Plppr5 Phospholipid phosphatase-related protein type 5, Mus musculus

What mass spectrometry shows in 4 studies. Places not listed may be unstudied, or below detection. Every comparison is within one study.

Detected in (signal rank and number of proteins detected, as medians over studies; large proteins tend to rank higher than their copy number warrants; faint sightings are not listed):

  hippocampus: #3900 of 8400 (1 study)
  primary neurons: #4200 of 9200 (1 study)
  cerebral cortex: #4500 of 7000 (1 study)

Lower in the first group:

  4 weeks vs 1 week of age, in brain of C57BL/6J mice: 1.5× (n=9)

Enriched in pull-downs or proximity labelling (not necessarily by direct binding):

  PSD95 intrabody-TurboID vs control TurboID, AppNL-G-F mice, 1 month, in biotinylated proteins captured from hippocampal CA1 pyramidal neurons of mice: 2.3× (n=4)
  PSD95 intrabody-TurboID vs control TurboID, wild-type mice, 6 months, in biotinylated proteins captured from hippocampal CA1 pyramidal neurons of mice: 3× (n=4)
  PSD95 intrabody-TurboID vs control TurboID, AppNL-G-F mice, 6 months, in biotinylated proteins captured from hippocampal CA1 pyramidal neurons of mice: 2.4× (n=4)